**C4B63_69g26 – mannosyl-glycoprotein endo-beta-N-acetylglucosaminidase in Trypanosoma cruzi**

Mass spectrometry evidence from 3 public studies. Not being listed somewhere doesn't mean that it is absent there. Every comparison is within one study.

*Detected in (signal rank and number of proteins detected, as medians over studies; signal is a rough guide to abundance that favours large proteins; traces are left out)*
- cultured cells (Trypanosoma cruzi with Rattus norvegicus)  no. 620 of 3100 (1 study)
- trypomastigotes  no. 780 of 2300 (1 study)
- cultured cells  no. 990 of 3200 (1 study)

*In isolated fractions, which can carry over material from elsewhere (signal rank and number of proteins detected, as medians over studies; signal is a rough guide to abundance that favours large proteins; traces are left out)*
- cultured cells, soluble fraction  no. 510 of 2000 (1 study)

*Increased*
- Trypanosoma cruzi Sylvio X10 metacyclic trypomastigotes purified from culture vs Trypanosoma cruzi Sylvio X10 epimastigotes from axenic culture | metacyclic trypomastigotes vs epimastigotes | 1.7-fold (n=4)
- Trypanosoma cruzi Sylvio X10 amastigotes purified from infected H9-C2 cardiomyocyte cultures vs Trypanosoma cruzi Sylvio X10 epimastigotes from axenic culture | amastigotes vs epimastigotes | 1.8-fold (n=4)
- Trypanosoma cruzi Sylvio X10 cell culture-derived trypomastigotes from infected H9-C2 cardiomyocyte cultures vs Trypanosoma cruzi Sylvio X10 epimastigotes from axenic culture | cell-derived trypomastigotes vs epimastigotes | 4.6-fold (n=4)